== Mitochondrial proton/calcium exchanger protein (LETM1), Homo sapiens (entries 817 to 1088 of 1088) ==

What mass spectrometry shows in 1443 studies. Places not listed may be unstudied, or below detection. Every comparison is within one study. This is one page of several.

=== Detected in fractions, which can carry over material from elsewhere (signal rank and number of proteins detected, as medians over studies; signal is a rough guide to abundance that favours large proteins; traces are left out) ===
- K562 cells, lysosomes [rank 220 of 3700 (1 study)]
- fetal cortex cerebroids, insoluble extracellular matrix fraction [rank 180 of 2500 (1 study)]
- HAP1 cells, mitochondria [rank 190 of 2700 (1 study)]
- substantia nigra, synaptosomes [rank 130 of 1100 (1 study)]
- retinal pigment epithelium, mitochondria-enriched fraction [rank 260 of 4100 (1 study)]
- LAPC-4 cells, extracellular vesicles [rank 320 of 5600 (1 study)]
- brain, extracellular matrix [rank 150 of 1200 (1 study)]
- cerebral cortex, synaptoneurosomes [rank 320 of 5400 (1 study)]
- MDA-MB-231 cells, mitochondria [rank 200 of 2100 (1 study)]
- SK-N-AS cells, plasma membrane [rank 300 of 4400 (1 study)]
- fibroblasts, organelles [rank 380 of 6700 (1 study)]
- SK-BR-3 cells, membranes [rank 240 of 2500 (1 study)]
- hippocampus, RIPA buffer extract [rank 320 of 4200 (1 study)]
- Huh7 cells, cytoplasm [rank 380 of 5700 (1 study)]
- glioblastoma cells, mitochondria-associated membranes [rank 440 of 7500 (1 study)]
- NCI-H358 cells in decellularized lung scaffold, extracellular matrix extract (Homo sapiens with Rattus norvegicus) [rank 290 of 3000 (1 study)]
- iPSC-derived cortical neurons, insoluble fraction [rank 300 of 3200 (1 study)]
- Caco-2 cells, membranes [rank 280 of 2600 (1 study)]
- metastatic melanoma tissue, extracellular vesicles [rank 420 of 6000 (1 study)]
- IMR-5 cells, plasma membrane [rank 380 of 4500 (1 study)]
- spinal cord, synaptoneurosomes [rank 430 of 5500 (1 study)]
- fibroblasts, mitochondria [rank 290 of 2300 (1 study)]
- K562 cells, mitochondria insoluble fraction [rank 310 of 2700 (1 study)]
- pancreatic cancer cell lines, cell surface [rank 350 of 3600 (1 study)]
- middle frontal gyrus, membranes [rank 250 of 1700 (1 study)]
- angular gyrus, Sarkosyl-soluble fraction [rank 380 of 4000 (1 study)]
- fibroblasts, organelles (Homo sapiens with Murine respirovirus) [rank 500 of 6700 (1 study)]
- HEK293F cells, microsomes [rank 370 of 3500 (1 study)]
- trophectoderm stem cells, nanovesicles [rank 290 of 2100 (1 study)]
- MIA PaCa-2 cells, membranes [rank 300 of 2300 (1 study)]
- T47D cells, mitochondria [rank 290 of 2100 (1 study)]
- stomach, ultrafiltrate below 10 kDa [rank 260 of 1700 (1 study)]
- HCT116 cells, nucleus [rank 410 of 3500 (3 studies, 300 to 500)]
- kidney tubulointerstitium, cellular fraction [rank 310 of 2000 (1 study)]
- HEK293T cells, gel filtration complex fractions [rank 270 of 1500 (1 study)]
- rhabdomyosarcoma cells, membranes [rank 470 of 4500 (1 study)]
- K562 cells, NP-40-soluble fraction [rank 510 of 5400 (1 study)]
- HCT116 cells, membranes [rank 410 of 3100 (2 studies, 270 to 550)]
- SK-N-BE(2)-C cells, plasma membrane [rank 520 of 4900 (1 study)]
- PC-3 cells, extracellular vesicles [rank 450 of 3600 (1 study)]
- glomerulus, cellular fraction [rank 360 of 2300 (1 study)]
- PNT2 cells, membranes [rank 420 of 3000 (1 study)]
- MOLM-13 cells, mitochondria [rank 390 of 2100 (1 study)]
- HEK293 cells, soluble fraction [rank 560 of 4300 (1 study)]
- SH-SY5Y cells, plasma membrane [rank 580 of 4600 (1 study)]
- HCT116 cells, cytoplasm [rank 450 of 2700 (1 study)]
- RPE1 cells, chromatin [rank 600 of 4600 (1 study)]
- dermal fibroblasts, extracellular matrix [rank 330 of 1400 (1 study)]
- umbilical vein endothelial cells, mitochondria [rank 480 of 2900 (1 study)]
- fibroblasts, nucleus [rank 730 of 6600 (1 study)]
- neuroblastoma xenograft, plasma membrane [rank 590 of 4300 (1 study)]
- KG-1a cells, SMA-resistant membranes [rank 480 of 2700 (1 study)]
- induced pluripotent stem cells, mitochondria-enriched membranes [rank 530 of 3300 (1 study)]
- plasma cells, cell surface [rank 550 of 3500 (1 study)]
- fibroblasts, nucleus (Homo sapiens with Murine respirovirus) [rank 760 of 6600 (1 study)]
- skin, amyloid fibril extract [rank 400 of 1900 (1 study)]
- MDA-MB-231 cells, membranes [rank 620 of 4300 (1 study)]
- U2OS cells, mitochondria-enriched membranes [rank 590 of 3900 (1 study)]
- K562 cells, mitochondria soluble fraction [rank 480 of 2200 (1 study)]
- umbilical vein endothelial cells, mitochondria (Homo sapiens with Acinetobacter baumannii) [rank 520 of 2600 (1 study)]
- 16HBE14o- cells, microvesicles [rank 640 of 3800 (1 study)]
- fibroblasts, mitochondria-enriched membranes [rank 590 of 3100 (1 study)]
- HEK293 cells, exported nanoparticle-condensate complexes [rank 540 of 2500 (1 study)]
- K562 cells, lysosomal insoluble fraction [rank 650 of 3600 (1 study)]
- HEK293T cells, lysosomes [rank 580 of 2700 (1 study)]
- engineered vascular tissue, soluble extract [rank 990 of 8100 (1 study)]
- HT-1197 cells, amyloid fraction [rank 430 of 1500 (1 study)]
- HAP1 cells, nucleus [rank 550 of 2400 (1 study)]
- SH-SY5Y cells, extracellular neuromelanin-like granules [rank 500 of 1900 (1 study)]
- angular gyrus, sarkosyl-insoluble fraction [rank 1000 of 7500 (1 study)]
- Kelly cells, plasma membrane [rank 680 of 3400 (1 study)]
- H1299 cells, nuclear inclusions [rank 690 of 3300 (1 study)]
- cerebral cortex, microvessels [rank 930 of 6100 (1 study)]
- HEK293T cells, FUS droplets [rank 580 of 2400 (1 study)]
- HEK293 cells, nucleoplasm [rank 740 of 3700 (2 studies, 480 to 1000)]
- Ewing sarcoma xenograft tumors, plasma membrane (Homo sapiens with Mus musculus) [rank 540 of 1800 (1 study)]
- DOK cells, migrasomes [rank 600 of 2300 (1 study)]
- platelets, secretome [rank 550 of 1900 (1 study)]
- iPSC-derived astrocytes, culture medium [rank 730 of 3100 (1 study)]
- retina, RIPA buffer extract [rank 890 of 4600 (1 study)]
- kidney organoids, cellular fraction [rank 860 of 4100 (1 study)]
- U2OS cells, mitochondrial membranes [rank 810 of 3600 (1 study)]
- BV-173 cells, cell surface [rank 700 of 2500 (1 study)]
- NCCIT cells, membranes [rank 820 of 3400 (1 study)]
- hippocampus, lysis buffer extract [rank 930 of 4300 (1 study)]
- fetal cortex cerebroids, soluble ECM fraction [rank 770 of 2800 (1 study)]
- brain white matter, myelin [rank 1000 of 4600 (1 study)]
- HBEC34-KT cells, culture medium [rank 1100 of 5000 (1 study)]
- HEK293T cells, microsomes [rank 1200 of 6400 (1 study)]
- foreskin fibroblasts, cytoplasm [rank 1200 of 5900 (1 study)]
- NLF cells, plasma membrane [rank 1000 of 4300 (1 study)]
- BEAS-2B cells, cytoplasm [rank 1000 of 3800 (1 study)]
- retina, lysis buffer extract [rank 1100 of 4400 (1 study)]
- liver, low-speed pellet [rank 990 of 3600 (1 study)]
- LNCaP cells, extracellular vesicles [rank 1100 of 3800 (1 study)]
- NBL-S cells, plasma membrane [rank 1300 of 4800 (1 study)]
- MDA-MB-231 cells, nucleus [rank 1300 of 4600 (1 study)]
- iPSC-derived cardiac fibroblast matrix, decellularized extracellular matrix [rank 1400 of 5700 (1 study)]
- NB-EBC1 cells, plasma membrane [rank 1400 of 5000 (1 study)]
- IMR-90 cells, insoluble fraction [rank 1700 of 7300 (1 study)]
- HEK293F cells, cytoplasm [rank 1500 of 5700 (1 study)]
- engineered vascular tissue, ECM-enriched extract (guanidine) [rank 1800 of 7800 (1 study)]

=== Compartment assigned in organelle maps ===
- mitochondrion [U2OS cells, NCI-H1568 cells, NCI-H1975 cells, NCI-H2009 cells, NCI-H727 cells, Flp-In 293 cells, MRC-5 cells, fibroblasts, HFFF2 cells, liver, HEK293 cells, SGBS adipocytes, THP-1 cells, iNeurons, iPSC-CMs, CFBE41o- cells, A549 cells]

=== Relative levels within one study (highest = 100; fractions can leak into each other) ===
- HBMEC/ciB cells plasma membrane 100, HBMEC/ciB cells crude membranes 97, hCMEC/D3 cells plasma membrane 36, hCMEC/D3 cells crude membranes 35
- HCC1187 cells 100, SK-BR-3 cells 88, BT-549 cells 77, HCC1954 cells 76, down to HCC1937 cells 47
- HCC1419 cells 100, BT-20 cells 83, SUM149PT cells 76, T47D cells 68, down to HCC1143 cells 46
- SUM185PE cells 100, HCC1937 cells 41, BT-549 cells 40, HCC1599 cells 38, down to MDA-MB-453 cells 30
- RKO cells 100, HT-29 cells 60, induced pluripotent stem cells 39
- ECRF24 cells 100, A-498 cells 76, Caki-1 cells 64, ACHN cells 53, down to Caki-2 cells 34
- HL-60 cells 100, KG-1a cells 69, ME-1 cells 66, NB4 cells 65, down to RS4;11 cells 17
- SK-MEL-1 cells 100, A375 cells 70, SH-4 cells 40, RPMI-7951 cells 34, down to G-361 cells 25
- HPB-ALL cells 100, ALL-PO cells 99, MN-60 cells 97, KARPAS-45 cells 96, down to 697 cells 44
- SU.86.86 cells 100, TT cells 86, KYSE-270 cells 66, COR-L24 cells 30
- foreskin fibroblasts 100, 2102Ep cells 74, embryonic stem cells 46
- NUGC cells 100, MKN cells 49, HFE cells 33
- fractions of trophectoderm stem cells: nanovesicles 100, whole 34
- HCT116 cells 100, HEK293T cells 91, RPE1 cells 70, U2OS cells 51
- HLE cells 100, PLC/PRF/5 cells 99, Hep3B cells 92, Huh7 cells 87, down to SNU-387 cells 44
- K562 cells 100, SK-MEL-2 cells 95, Jurkat cells 89, NCI-H1975 cells 74, down to LPS141 cells 25
- Panc 10.05 cells 100, AsPC-1 cells 90, SW1990 cells 85, HPAC cells 77, down to PANC-1 cells 50
- LNCaP cells 100, RKO cells 92, HepG2 cells 69, Jurkat cells 51, down to U2OS cells 18
- HLE cells 100, PLC/PRF/5 cells 99, Hep3B cells 92, PH5CM-LTb1 cells 88, down to SNU-387 cells 43
- astrocytes 100, GIN31 cells 62, GIN8 cells 51, GIN28 cells 45
- bone marrow reticulocytes 100
- MCF10A cells 100, BT-549 cells 41, MDA-MB-231 cells 32
- fractions of HEK293T cells: whole 100, SEC61b-positive ER membrane vesicles 56, microsomes 43
- fractions of MDA-MB-231 cells: motile vesicles 100, blebbisomes 75, large extracellular vesicles 35, small extracellular vesicles 1

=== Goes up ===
- adrenocortical tumour vs normal adrenal tissue, in adrenal gland tissue from children: 1.8x (n=32)
- SARS-CoV-2 infection vs mock, in primary human brain astrocytes cultured from healthy cortical tissue: 1.4x (n=3)
- HIV-1 and SARS-CoV-2 co-infection vs mock, in primary human brain astrocytes cultured from healthy cortical tissue: 1.5x (n=3)
- EBV infection (4 days) vs uninfected, in primary B cells isolated from human peripheral blood and cultured: 1.4x (n=3)
- EBV infection (7 days) vs uninfected, in primary B cells isolated from human peripheral blood and cultured: 1.4x (n=3)
- EBV infection (14 days) vs uninfected, in primary B cells isolated from human peripheral blood and cultured: 1.6x (n=3)
- EBV infection (28 days) vs uninfected, in primary B cells isolated from human peripheral blood and cultured: 1.5x (n=3)
- 24 h after induction vs uninduced, both DMSO vehicle, in chromatin fraction of human BLaER1 cells: 1.6x (n=3)
- ARDS vs healthy control, in sorted CD14++CD16- classical blood monocytes of adults: 2.7x (n=4)
- adipogenic differentiation (14 days) vs undifferentiated, in human bone marrow-derived mesenchymal stromal cells expanded in culture: 3.2x (n=5)
- cortical organoids (IDMA medium) vs undifferentiated iPSCs, in 10-week cortical organoids differentiated from human induced pluripotent stem cells vs human induced pluripotent stem cells (UCLiOO017-A-1 line): 3.5x (n=3)
- cortical organoids (BrainPhys medium) vs undifferentiated iPSCs, in 10-week cortical organoids differentiated from human induced pluripotent stem cells vs human induced pluripotent stem cells (UCLiOO017-A-1 line): 4.1x (n=3)
- 120 days of differentiation vs undifferentiated stem cells, in human neocortex-derived neuroepithelial stem cell cultures: 1.5x (n=2)
- rosiglitazone vs solvent control, in adipocytes differentiated in culture from stromal vascular fraction cells of human subcutaneous adipose tissue: 7.6x (n=7)
- STIL vs FOXJ1-negative epithelium, in laser-microdissected epithelial cells from human fallopian tube lesions and high-grade serous carcinoma: 1.8x (n=8)
- invasive carcinoma vs FOXJ1-negative epithelium, in laser-microdissected epithelial cells from human fallopian tube lesions and high-grade serous carcinoma: 1.8x (n=6)
- hypoxia (1% O2, 1 week) vs normoxia (21% O2), in human HEK293 wild-type cells: 1.6x (n=3)
- day 12 of hepatogenic differentiation vs day 0 undifferentiated, in human induced pluripotent stem cells undergoing hepatogenic differentiation: 1.9x (n=4)
- day 12 of HC3X differentiation vs day 0 undifferentiated, in human induced pluripotent stem cells undergoing hepatogenic differentiation: 2.1x (n=4)
- day 20 of HC3X differentiation vs day 0 undifferentiated, in human induced pluripotent stem cells undergoing hepatogenic differentiation: 3.2x (n=4)
- narciclasine (24 h) vs DMSO, in human HMC3 microglial cells: 1.7x (n=3)
- Torin2 (24 h) vs DMSO, in human HMC3 microglial cells: 1.5x (n=3)
- MERS-CoV infection (24 h) vs mock, in human Huh7 hepatoma cells: 1.5x (n=3)
- induced hepatocytes vs iPSCs, both control, in induced hepatocytes differentiated from human iPSCs in culture vs human induced pluripotent stem cells: 2.2x (n=5)
- Torin vs untreated, in quintuple ER-phagy receptor knockout, in day-12 induced neurons derived from human H9 embryonic stem cells: 1.4x (n=3)
- 9 days of differentiation vs undifferentiated iPSCs, in human iPSC-derived NGN2-induced glial-free excitatory neurons (igNeurons) differentiated from iPSCs: 1.5x (n=3)
- day 40 neurons vs undifferentiated iPSCs, in human iPSC-derived NGN2-induced glial-free excitatory neurons (igNeurons) differentiated from iPSCs: 2.8x (n=3)
- day 7 of neuronal induction vs undifferentiated iPSCs, in human iPSC-derived cells carrying doxycycline-inducible NGN2, cultured feeder-free: 1.5x (n=3)
- day 14 of neuronal induction vs undifferentiated iPSCs, in human iPSC-derived cells carrying doxycycline-inducible NGN2, cultured feeder-free: 1.8x (n=3)
- day 60 vs day 5 of maturation, wild type, in human iPSC-derived cardiomyocytes: 2.5x (n=3)
- iPSC-derived endothelial cells (day 21) vs undifferentiated iPSCs, in human iPSC-derived endothelial cells vs human induced pluripotent stem cells: 1.9x (n=3)
- day 17 of differentiation vs day 0, in human induced pluripotent stem cells differentiated into keratinocytes in culture: 1.6x (n=5)
- day 7 of neuronal differentiation vs undifferentiated iPSCs, in human KOLF2.1J iPSCs differentiated into neurons in culture: 1.8x (n=5)
- day 10 of neuronal differentiation vs undifferentiated iPSCs, in human KOLF2.1J iPSCs differentiated into neurons in culture: 1.9x (n=5)
- day 14 of neuronal differentiation vs undifferentiated iPSCs, in human KOLF2.1J iPSCs differentiated into neurons in culture: 2.4x (n=5)
- day 21 of neuronal differentiation vs undifferentiated iPSCs, in human KOLF2.1J iPSCs differentiated into neurons in culture: 2.9x (n=5)
- day 28 of neuronal differentiation vs undifferentiated iPSCs, in human KOLF2.1J iPSCs differentiated into neurons in culture: 3.2x (n=5)
- day 5 vs day 3 of doxycycline-induced NGN3 differentiation, in human NGN3-inducible iPSC-derived neurons (NGN3m line) differentiated in culture: 1.7x (n=3)
- day 7 of differentiation vs day 0 iPSCs, in human Ff-I01 iPSCs differentiated into hepatocyte-like cells in 2D culture: 1.5x (n=3)
- day 9 of differentiation vs day 0 iPSCs, in human Ff-I01 iPSCs differentiated into hepatocyte-like cells in 2D culture: 1.5x (n=3)
- day 11 of differentiation vs day 0 iPSCs, in human Ff-I01 iPSCs differentiated into hepatocyte-like cells in 2D culture: 1.8x (n=3)
- day 13 of differentiation vs day 0 iPSCs, in human Ff-I01 iPSCs differentiated into hepatocyte-like cells in 2D culture: 2.5x (n=3); this study has 2 more such comparisons
- basal-out suspension culture vs Matrigel culture, both in differentiation medium for 6 days, in human jejunal enteroids derived from adult stem cells: 2x (n=4)
- apical-out suspension culture vs Matrigel culture, both in differentiation medium for 6 days, in human jejunal enteroids derived from adult stem cells: 2.1x (n=4)
- chronic BRAF-inhibitor resistant vs parental, both DMSO-treated, in human K029A melanoma cells: 2.1x (n=3)
- PMA vs untreated, in SNORD98-inactivated cells, in human K562 cells with SNORD98 gene inactivated: 1.7x (n=4)
- PMA vs untreated, in SNORD91A-inactivated cells, in human K562 cells with SNORD91A gene inactivated: 1.6x (n=4)
- differentiation day 4 (96 h) vs proliferating myoblasts (day -1), in immortalized human KM155C25 skeletal muscle satellite cells: 1.3x (n=3)
- hepatocellular carcinoma tumor vs adjacent non-tumor tissue, in liver tissue from patients with hepatocellular carcinoma: 1.5x (n=124)
- hepatocellular carcinoma tumor vs adjacent non-tumorous liver, in immune cell-depleted cell pellets (tumor, hepatocyte and stromal cells) from liver tissue of patients with hepatocellular carcinoma: 1.7x (n=29)
- LNCaP prostate cancer cells vs benign RWPE-1 cells, both in MEM, in human LNCaP prostate cancer cells vs human RWPE-1 benign prostate epithelial cells: 3x (n=3)
- palbociclib (7 days) vs DMSO, in serum-containing medium, in human MDA-MB-231 breast cancer cells: 1.7x (n=2)
- palbociclib (7 days) vs DMSO, serum-free medium for the last 24 h, in human MDA-MB-231 breast cancer cells: 1.8x (n=3)
- palbociclib (7 days) vs DMSO, in serum-free culture medium of human MDA-MB-231 breast cancer cells: 2.2x (n=3)
- baicalein vs control, both stimulated with TGF-β1, in human MRC-5 lung fibroblast cells: 1.6x (n=3)
- day 59 duct-like organoids vs day 13 pancreatic progenitors, in pancreatic cells differentiated in vitro from human embryonic stem cell line HUES8: 1.5x (n=3)
- 500 nM brequinar (7 days) vs DMSO, in human PaTu-8902 pancreatic cancer cells: 1.4x (n=3)
- 5 uM brequinar (7 days) vs DMSO, in human PaTu-8902 pancreatic cancer cells: 1.4x (n=3)
- 5 uM brequinar (24 h) vs DMSO, in human PaTu-8988T pancreatic cancer cells: 1.4x (n=3)
- signet ring carcinoma cells vs non-cancerous epithelial cells, in laser-microdissected cells from formalin-fixed prostate tissue of a patient with signet ring cell carcinoma: 1.9x (n=3)
- day 18 vs day 0 of neuronal induction, 2D culture, in human ReNcell neural stem cells differentiated into neurons: 1.5x (n=2)
- differentiation for 10 days vs undifferentiated, wild type, in human SH-SY5Y neuroblastoma cells: 2x (n=3)
- long-term endurance training vs untrained, in men, in vastus lateralis skeletal muscle of adult men: 1.4x (n=9)
- long-term endurance training vs untrained, in women, in vastus lateralis skeletal muscle of adult women: 1.4x (n=8)
- 8 weeks of endurance training (resting biopsy) vs baseline resting, in vastus lateralis muscle biopsies of sedentary adults with overweight or obesity: 1.6x (n=25)
- FB23-2 (8 µM, 24 h) vs DMSO, in patient-derived SU-DIPGXIII diffuse midline glioma cells: 2.1x (n=3)
- day 90 vs day 60, in intact dorsal forebrain-enriched telencephalic organoids grown from human H9 embryonic stem cells: 1.4x (n=3)
- PMA-differentiated M0 macrophages vs undifferentiated THP-1 monocytes, in PMA-differentiated human THP-1 macrophages vs human THP-1 cells: 2.1x (n=3)
- type B3 thymoma vs type A thymoma, in human thymus tissue: 2.7x (n=5)
- H2O2 (60 min) vs untreated, in chromatin fraction of human U2OS cells: 2.3x (n=4)
- TBXT-inhibiting DARPin D4 vs control DARPin E3_5, both with IGFBP3 knockout, in human UM-Chor1 chordoma cells expressing Cas9: 1.6x (n=3)
- TA shRNA knockdown vs no knockdown, both with doxycycline for 9 days, in human WaGa Merkel cell carcinoma cells: 1.5x (n=3)

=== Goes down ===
- ulcerative colitis affected area vs control, in ascending colon biopsies from pediatric patients: 1.6x (n=30)
- CHIR99021 vs untreated, in concentrated conditioned medium of human bone marrow-derived multipotent stromal cells cultured in serum-free medium: 8.7x (n=4)
- BT-549 triple-negative breast cancer cells vs non-tumorigenic MCF-10A cells, in human BT-549 breast cancer cells vs human MCF-10A breast epithelial cells: 2.4x (n=9)
- 3D culture vs 2D culture, in human C3A hepatocellular carcinoma cells: 1.7x (n=3)
- hESC-macrophage engraftment vs no macrophages, day 3, in engineered cardiac microtissues from human embryonic stem cell-derived cardiomyocytes and fibroblasts: 1.7x (n=7)
- heat shock vs control, in crude chromatin fraction of human HEK293 cells: 1.8x (n=3)
- cysteine-free medium vs complete medium (24 h), in human HEK293T cells: 2.7x (n=4)
- MG132 vs DMSO in cysteine-free medium, in human HEK293T cells: 2.9x (n=4)
- MLN4924 vs DMSO in cysteine-free medium, in human HEK293T cells: 4.2x (n=4)
- HNF4A DNA-binding domain deletion vs wild type, at day 9, in hepatic progenitor cells (day 9 of differentiation) derived from human embryonic stem cells: 1.5x (n=4)
- HNF4A DNA-binding domain deletion vs wild type, at day 16, in immature hepatocytes (day 16 of differentiation) derived from human embryonic stem cells: 2.2x (n=4)
- 25 µM mitragynine (24 h) vs DMSO vehicle, in human HT-29 colorectal adenocarcinoma cells: 1.9x (n=5)
- 50 µM mitragynine (24 h) vs DMSO vehicle, in human HT-29 colorectal adenocarcinoma cells: 1.8x (n=5)
- MYLIP knockdown vs non-targeting control, in lysosomes isolated by Lyso-IP from human K562 CRISPRi cells (total lysosomal extract): 1.4x (n=3)
- CL1-5 cell line vs CL1-0 cell line, in membrane proteins from human lung adenocarcinoma cell lines: 2.2x (n=3)
- TR-57 (150 nM, 48 h) vs DMSO vehicle, in human MDA-MB-231 triple-negative breast cancer cells: 4.7x (n=11)
- MDA-MB-231 triple-negative breast cancer cells vs non-tumorigenic MCF-10A cells, in human MDA-MB-231 breast cancer cells vs human MCF-10A breast epithelial cells: 3x (n=9)
- periprosthetic joint infection vs non-infectious arthroplasty failure, in sonicate fluid from arthroplasty components removed at revision surgery from people: 2.6x (n=24)
- severe obesity vs non-obese controls, in visceral abdominal adipose tissue of adults: 1.9x (n=16)

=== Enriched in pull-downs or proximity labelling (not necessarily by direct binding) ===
- HA-SARS-CoV ORF8 pull-down vs control pull-down, in anti-HA pull-downs from human A549 cells expressing HA-tagged viral proteins: 3.3x (n=4)
- HA-SARS-CoV ORF9b pull-down vs control pull-down, in anti-HA pull-downs from human A549 cells expressing HA-tagged viral proteins: 6.3x (n=4)
- VU439 probe vs vehicle (DMSO), in streptavidin-enriched cross-linked proteins from doxycycline-inducible human CFBE41o- bronchial epithelial cells expressing F508del CFTR: 2x (n=4)
- COX4-Flag pull-down vs COA7 knockout control, in anti-FLAG pull-downs from human cultured cells: 2.8x (n=3)
- ATP5A pull-down vs mitochondrial-targeted control, empty vector, DMSO, in streptavidin pull-downs of mitochondrial fractions from human cultured cells expressing TurboID (BF) fusions: 3x (n=3)
- x-alk-IAA probe with UV vs without UV, in neutravidin pull-downs of clicked probe-labeled proteins from human epithelial cancer cells: 3.3x (n=4)
- x-alk-TA probe with UV vs without UV, in neutravidin pull-downs of clicked probe-labeled proteins from human epithelial cancer cells: 3x (n=4)
- V5-MOSPD2 pull-down vs untagged control pull-down, in anti-V5 nanobody pull-downs from Toxoplasma gondii ME49-infected human foreskin fibroblasts: quantified only in V5-MOSPD2 bait (n=2)
- BioID2-CLUH vs GFP-BioID2, in streptavidin pull-downs of biotinylated proteins from human HCT116 cells: 7.8x (n=3)
- TOM20-miniTurbo BioID vs CPT1A-miniTurbo BioID control, in streptavidin pull-downs of biotinylated proteins from human HCT116 cells expressing endogenous miniTurbo fusions: 54x (n=2)
- RIPK2-miniTurbo pull-down vs GFP-miniTurbo, both DMSO, in streptavidin pull-downs of miniTurbo proximity labelling in human Flp-In T-REx 293 cells: 2.1x (n=3)
- FLAG-TOM20 pull-down vs control pull-down, in anti-FLAG pull-downs of mitochondria from human HEK293 Flp-In T-REx cells: 3.5x (n=4)
- anti-SSBP1 antibody vs control IgG, in antibody-guided proximity-labeling pull-downs from human HEK293T cells: 11x (n=3)
- anti-TOMM20 antibody vs control IgG, in antibody-guided proximity-labeling pull-downs from human HEK293T cells: 5.4x (n=3)
- FAM134C homodimer pull-down vs Venus fragments alone, in anti-GFP pull-downs from human HEK293T cells transiently expressing split-Venus fragments: 4x (n=3)
- TRMT112-BirA* pull-down vs eGFP-BirA*, in BioID streptavidin pull-downs from human HEK293T cells: quantified only in TRMT112 WT (n=5)
- SunTag-tagged PFN1 C71G vs untagged PFN1 C71G, in streptavidin pull-downs from methanol-fixed human HEK293T cells expressing profilin 1 variants, labelled in trans with antibody-APEX2: 3.2x (n=3)
- SunTag-tagged PFN1 M114T vs untagged PFN1 M114T, in streptavidin pull-downs from methanol-fixed human HEK293T cells expressing profilin 1 variants, labelled in trans with antibody-APEX2: 2.2x (n=3)
- AFG3L2-His pull-down vs cells without His-tagged bait, in anti-His pull-downs from human HEK293T Flp-In T-REx cells after DSP cross-linking and digitonin lysis: 13x (n=4)
- AFG3L2 E408Q-His pull-down vs cells without His-tagged bait, in anti-His pull-downs from human HEK293T Flp-In T-REx cells after DSP cross-linking and digitonin lysis: 7.6x (n=4)
- mEGFP-SEC22B pull-down vs mEGFP alone pull-down, in GFP-Trap pull-downs from lentivirally transduced human HUVECs: 12x (n=3)
- probe 2 vs Navtemadlin alone without probe, in streptavidin-enriched proteins from human SJSA-1 cells photo-crosslinked with clickable probes: quantified only in Probe 2 (n=4)
- OP-1 probe (10 µM) vs null probe (20 µM), in biotin-azide Neutravidin pull-downs of photo-crosslinked probe-labelled proteins from human SJSA-1 cells: quantified only in OP-1 probe (n=4)
- probe PP-2 vs parent compound without probe, in biotin-neutravidin enrichments of photo-crosslinked, clicked proteins from human SJSA-1 osteosarcoma cells: quantified only in probe (n=4)
- GFP-FAM134B pull-down vs GFP alone, in anti-GFP pull-downs from human U2OS cells: 2.5x (n=3)

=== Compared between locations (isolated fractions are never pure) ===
- primary adipocytes vs stromal vascular fraction, in Homo sapiens: 1.9x higher (n=7)
- blood outgrowth endothelial cells vs umbilical vein endothelial cells, both untreated, in Homo sapiens: 1.6x higher (n=3)
- density fraction 4 (endo-lysosomal-enriched EVs) vs fraction 1 (plasma membrane-enriched EVs), in extracellular vesicles isolated by density gradient from postmortem brain tissue of individuals with Alzheimer's disease: 1.7x higher (n=8)
- density fraction 7 (mitochondria-enriched EVs) vs fraction 4 (endo-lysosomal-enriched EVs), in extracellular vesicles isolated by density gradient from postmortem brain tissue of individuals with Alzheimer's disease: 5.5x higher (n=8)
- density fraction 8 vs fraction 1, in extracellular vesicles isolated by density gradient from postmortem brain tissue of individuals with Alzheimer's disease: 17x higher (n=5)
- membrane/organelle fraction vs cytosol, resting cells, in Homo sapiens CD4+ T cells: 6.6x higher (n=3)
- nucleus vs cytoplasm in mock-infected cells, in Homo sapiens cultured cells: 8.5x lower (n=4)
- cultured fibroblasts vs cultured keratinocytes, in Homo sapiens: 2.8x lower (n=5)
- embryonic stem cells vs foreskin fibroblasts, in Homo sapiens: 2.1x lower (n=3)
- fibroblasts vs iPSCs, in Homo sapiens: 1.5x higher (n=3)
- nuclear vs cytoplasmic fraction, mock-infected, in Homo sapiens foreskin fibroblasts: 2.9x lower (n=3)
- HBMEC/ciB vs hCMEC/D3 plasma membrane, in Homo sapiens plasma membrane: 2.3x higher (n=3)
- nuclear fraction vs cytoplasmic fraction, in Homo sapiens HEK293F cells: 9.2x lower (n=4)
- microsomes vs cell lysate, in human HEK293T cells expressing cleavable epitope-tagged REEP5: 2x lower (n=3)
- microsomes vs cell lysate, in human HEK293T cells expressing cleavable epitope-tagged SEC61b: 2.5x lower (n=3)
- HT-29 cells vs iPSCs, in Homo sapiens: 1.5x higher (n=3)
- Huh-7 Lunet hepatoma cells vs HEK293 cells, in Homo sapiens: 1.9x higher (n=4)
- HUVECs vs iPSCs, in Homo sapiens: 2.2x higher (n=3)
- MoVes vs small EVs, in extracellular vesicles from human MDA-MB-231 breast cancer cells: 150x higher (n=3)
- hSYN1::dTomato+ neurons vs SOX2::EGFP+ progenitors at day 60, in Homo sapiens: 1.4x higher (n=3)
- hSYN1::dTomato+ neurons vs SOX2::EGFP+ progenitors at day 90, in Homo sapiens: 2x higher (n=3)
- hSYN1::dTomato+ neurons vs SOX2::EGFP+ progenitors at day 120, in Homo sapiens: 1.8x higher (n=3)
- stroma vs tumor epithelium, in Homo sapiens: 6.7x lower (n=15)
- RKO cells vs iPSCs, in Homo sapiens: 2.6x higher (n=3)
- extruded nanovesicles vs whole cell lysate, in Homo sapiens trophectoderm stem cells: 2.6x higher (n=5)
- extracellular vesicles vs whole cell lysate, in Homo sapiens trophectoderm stem cells: 7.6x lower (n=6)
- whole adipose tissue vs stromal vascular fraction, in Homo sapiens: 1.7x higher (n=7)
- white matter vs cortex in control brain, in laser-microdissected formalin-fixed post-mortem human brain tissue: 3.8x lower (n=3)

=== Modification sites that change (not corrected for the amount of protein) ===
- Y141 tyrosine phosphorylation (O95202): CSK inhibitor (120 min) vs DMSO, in human TMD8 B-cell lymphoma cells: 1.5x lower (n=3)